# Neurospora crassa cul-4, Ubiquitin ligase subunit CulD

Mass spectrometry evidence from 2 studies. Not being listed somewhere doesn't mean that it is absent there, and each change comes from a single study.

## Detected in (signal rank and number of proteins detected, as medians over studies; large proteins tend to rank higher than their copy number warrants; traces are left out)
• mycelium; no. 1100 of 3600 (1 study)
• conidia; no. 1900 of 3600 (1 study)
• cultured cells; no. 2200 of 3600 (1 study)